LYRM1, LYR motif-containing protein 1 in Homo sapiens

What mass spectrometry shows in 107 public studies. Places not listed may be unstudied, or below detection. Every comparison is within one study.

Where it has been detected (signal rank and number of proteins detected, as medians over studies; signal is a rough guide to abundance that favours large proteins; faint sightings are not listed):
- iPSC-derived dopaminergic neurons; #1800 of 8800 (1 study)
- frontal cortex; #1700 of 5500 (2 studies, 1600 to 1800)
- germinal vesicle oocytes; #2300 of 6000 (1 study)
- sperm; #2700 of 6800 (2 studies, 1400 to 4100)
- liver spheroids; #2600 of 5900 (1 study)
- myocardium; #2600 of 6000 (1 study)
- interventricular septum; #2500 of 5400 (1 study)
- KCNR cells; #3200 of 8700 (1 study)
- left ventricle; #2500 of 5000 (5 studies, 2400 to 3100)
- soleus muscle; #2100 of 3600 (1 study)
- heart left ventricle; #2900 of 6800 (2 studies, 2600 to 3300)
- kidney; #2900 of 6400 (1 study)
- MCF7 and T47D cells; #3200 of 7400 (1 study)
- MAST109 cells; #3400 of 8700 (1 study)
- NB1 cells; #3200 of 6700 (1 study)
- right atrium; #2900 of 5200 (2 studies, 2500 to 3300)
- 2-cell embryo; #3200 of 6100 (1 study)
- heart; #2600 of 4200 (1 study)
- cerebral cortex; #3100 of 5500 (2 studies, 2300 to 3900)
- VL-17A cells; #3300 of 6100 (1 study)
- prefrontal cortex; #3900 of 8500 (1 study)
- MDA-MB-231 cells; #3700 of 7600 (2 studies, 3200 to 4300)
- HT-29 cells; #3700 of 7500 (1 study)
- hepatocytes; #3100 of 5100 (3 studies, 2700 to 3300)
- GP2d cells; #3600 of 6700 (1 study)
- skeletal muscle; #2900 of 4400 (2 studies, 2600 to 3200)
- liver; #3400 of 6000 (5 studies, 480 to 5400)
- AsPC-1 cells; #3600 of 6700 (1 study)
- colorectal cancer organoids; #3500 of 6200 (1 study)
- iPSC-derived neurons; #4000 of 8100 (3 studies, 3800 to 4900)
- left atrium; #3300 of 5300 (1 study)
- perirhinal cortex; #3300 of 4900 (1 study)
- substantia nigra; #3400 of 5200 (1 study)
- dermal microvascular endothelial cells; #3800 of 6500 (1 study)
- entorhinal cortex; #3400 of 4800 (1 study)
- Mast97 cells; #4500 of 8700 (1 study)
- hippocampus; #3500 of 5300 (1 study)
- Hs 578T cells; #3600 of 5500 (1 study)
- SH-SY5Y cells; #4600 of 9000 (2 studies, 3700 to 5500)
- retinal pigment epithelium; #4200 of 7100 (1 study)
- CA1 region of hippocampus; #3600 of 5300 (1 study)
- prostate cancer organoids; #4200 of 7100 (1 study)
- Huh7 cells; #4700 of 8600 (2 studies, 3300 to 6100)
- MD55A3 cells; #4500 of 7700 (1 study)
- HCT116 cells; #4400 of 7200 (2 studies, 3600 to 5100)
- SW620 cells; #4600 of 7900 (1 study)
- cultured adipocytes; #4100 of 6000 (1 study)
- LNCaP cells; #4600 of 7700 (2 studies, 3200 to 6000)
- SW480 cells; #4900 of 8200 (4 studies, 2900 to 5200)
- cardiac organoids; #4500 of 6600 (1 study)
- HepG2 cells; #5000 of 8200 (5 studies, 2900 to 6500)
- breast tumor; #4600 of 6700 (1 study)
- foreskin fibroblasts; #4900 of 7200 (1 study)
- A549 cells; #5200 of 7700 (2 studies, 4200 to 6200)
- embryoid bodies; #5100 of 7200 (1 study)
- leukemic stem/progenitor cells; #5300 of 7800 (1 study)
- valve interstitial cells; #5300 of 7600 (1 study)
- PSN1 cells; #5700 of 8900 (1 study)
- HFFF-TERT fibroblasts (Homo sapiens with Human betaherpesvirus 5); #5400 of 7800 (1 study)
- ARPE-19 cells; #5500 of 8300 (1 study)
- prostate cancer cells; #6400 of 9600 (1 study)
- kidney tubular epithelial cells; #6300 of 9200 (1 study)

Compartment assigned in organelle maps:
- mitochondrion (UniProt gives nucleus); NCI-H1975 cells, NCI-H2009 cells, NCI-H727 cells, MRC-5 cells, HFFF2 cells, fibroblasts

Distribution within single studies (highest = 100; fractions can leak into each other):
- soft tissue cancer cell lines 100, ovary cancer cell lines 95, kidney cancer cell lines 88, upper aerodigestive tract cancer cell lines 87, down to haematopoietic and lymphoid cancer cell lines 39
- HCC1419 cells 100, MCF7 cells 60, CAL-51 cells 53, T47D cells 52, down to MDA-MB-157 cells 24
- HCC1937 cells 100, HCC2157 cells 76, HCC1599 cells 66, BT-549 cells 62, down to MDA-MB-453 cells 34
- Kasumi-10 cells 100, MN-60 cells 94, COG-LL-402h cells 89, COG-LL-356h cells 82, down to RPMI-8402 cells 28

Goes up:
- 22Rv1 prostate cancer cells vs benign RWPE-1 cells, both in MEM — human 22Rv1 prostate cancer cells vs human RWPE-1 benign prostate epithelial cells — quantified only in 22Rv1 (n=3)
- day 25 vs day 0 of differentiation — human cerebral organoids derived from stem cells — 1.4-fold (n=4)
- day 43 vs day 0 of differentiation — human cerebral organoids derived from stem cells — 1.4-fold (n=4)
- day 70 vs day 0 of differentiation — human cerebral organoids derived from stem cells — 1.5-fold (n=4)
- day 120 vs day 0 of differentiation — human cerebral organoids derived from stem cells — 1.5-fold (n=4)
- cortical organoids (BrainPhys medium) vs undifferentiated iPSCs — 10-week cortical organoids differentiated from human induced pluripotent stem cells vs human induced pluripotent stem cells (UCLiOO017-A-1 line) — quantified only in BrainPhys organoid (n=3)
- Torin vs DMSO — cultured human cells (FamC set) — 1.3-fold (n=4)
- rosiglitazone vs solvent control — adipocytes differentiated in culture from stromal vascular fraction cells of human subcutaneous adipose tissue — 6.4-fold (n=7)
- embryoid bodies vs iPSCs — embryoid bodies differentiated from human hi12 iPSCs vs human hi12 induced pluripotent stem cells — 1.3-fold (n=3)
- hypoxia (1% O2, 1 week) vs normoxia (21% O2) — human HEK293 wild-type cells — 1.8-fold (n=3)
- ATPAF1, ATPAF2 and FMC1 triple knockout vs wild type — mitoplasts from human HEK293 cells — 1.7-fold (n=2)
- PHD2 and GSTP1 double knockout vs control — human HT29 colorectal cancer cells — 2.4-fold (n=3)
- 10 µM DUBTAC A1 (48 h) vs DMSO — human Huh7 cells — 2-fold (n=3)
- day 2 vs day 0 of neuronal differentiation — H9 human embryonic stem cells differentiating into induced neurons by NGN2 induction — 1.7-fold (n=2)
- day 4 vs day 0 of neuronal differentiation — H9 human embryonic stem cells differentiating into induced neurons by NGN2 induction — 2.9-fold (n=2)
- day 6 vs day 0 of neuronal differentiation — H9 human embryonic stem cells differentiating into induced neurons by NGN2 induction — 3-fold (n=2)
- day 8 vs day 0 of neuronal differentiation — H9 human embryonic stem cells differentiating into induced neurons by NGN2 induction — 3.2-fold (n=2); this study has 2 more such comparisons
- day 17 of differentiation vs day 0 iPSCs — human Ff-I01 iPSCs differentiated into hepatocyte-like cells in 2D culture — 6-fold (n=2)
- day 21 of differentiation vs day 0 iPSCs — human Ff-I01 iPSCs differentiated into hepatocyte-like cells in 2D culture — 5.3-fold (n=3)
- LNCaP prostate cancer cells vs benign RWPE-1 cells, both in MEM — human LNCaP prostate cancer cells vs human RWPE-1 benign prostate epithelial cells — quantified only in LNCaP (n=3)
- E14 (1 µM, 18 h) vs DMSO — human MM.1S multiple myeloma cells — 1.9-fold (n=4)
- RMC-7977 (168 h) vs DMSO — human PANC-1 pancreatic cancer cells — 4-fold (n=3)
- 500 nM brequinar (7 days) vs DMSO — human PaTu-8902 pancreatic cancer cells — 2.3-fold (n=3)
- 5 uM brequinar (7 days) vs DMSO — human PaTu-8902 pancreatic cancer cells — 1.4-fold (n=3)
- compound T (48 h) vs DMSO — human PC3 cells — 1.6-fold (n=3)
- day 3 vs day 0 of neuronal induction, 3D culture — human ReNcell neural stem cells differentiated into neurons — 1.6-fold (n=2)
- day 8 vs day 0 of neuronal induction, 3D culture — human ReNcell neural stem cells differentiated into neurons — 1.6-fold (n=2)
- differentiation for 10 days vs undifferentiated, wild type — human SH-SY5Y neuroblastoma cells — 2.8-fold (n=3)

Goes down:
- Torin plus CK2 inhibitor vs Torin alone — cultured human cells (FamC set) — 1.3-fold (n=4)
- GTPBP8 knockout vs wild type — mitochondria isolated from human HEK293 cells — 1.7-fold (n=3)
- elesclomol with CuCl2 vs vehicle (DMSO) — human HT-1080 fibrosarcoma cells — 1.3-fold (n=3)
- iPSC 201B7 vs parental dermal fibroblasts — human induced pluripotent stem cells 201B7 vs human dermal fibroblasts HDF1388 in culture — 5.4-fold (n=3)
- day 14 of neuronal differentiation vs undifferentiated iPSCs — human KOLF2.1J iPSCs differentiated into neurons in culture — 2.2-fold (n=5)
- day 21 of neuronal differentiation vs undifferentiated iPSCs — human KOLF2.1J iPSCs differentiated into neurons in culture — 3.2-fold (n=5)
- day 28 of neuronal differentiation vs undifferentiated iPSCs — human KOLF2.1J iPSCs differentiated into neurons in culture — 6.7-fold (n=5)
- lymphocyte-rich hepatocellular carcinoma vs adjacent normal tissue — formalin-fixed paraffin-embedded liver tissue from patients with hepatocellular carcinoma — 2.3-fold (n=13)
- 12 h after enzymatic dissociation vs undissociated monolayer — human induced pluripotent stem cell-derived retinal pigment epithelium monolayers — 1.5-fold (n=3)

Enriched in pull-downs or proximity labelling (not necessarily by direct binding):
- NDUFAB1-FLAG pull-down vs wild-type control pull-down — anti-FLAG pull-downs from human HEK293T cells — quantified only in NDUFAB1-FLAG (n=3)

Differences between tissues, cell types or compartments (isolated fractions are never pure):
- membrane/organelle fraction vs cytosol, resting cells — Homo sapiens CD4+ T cells — 5.8-fold higher (n=3)
- liver sinusoidal endothelial cells vs hepatocytes — Homo sapiens — quantified only in Hepatocytes (n=3)